Sus scrofa Phosphomevalonate kinase (PMVK)

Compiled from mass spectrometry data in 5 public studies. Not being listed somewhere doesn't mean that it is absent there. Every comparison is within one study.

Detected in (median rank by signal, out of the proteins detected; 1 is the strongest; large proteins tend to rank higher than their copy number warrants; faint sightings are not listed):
* liver: rank 1700 of 3700 (2 studies, 1300 to 2100)
* pancreas: rank 2400 of 6900 (1 study)
* granulosa cells: rank 2200 of 3100 (1 study)
* pancreatic ductal organoids: rank 3900 of 8300 (1 study)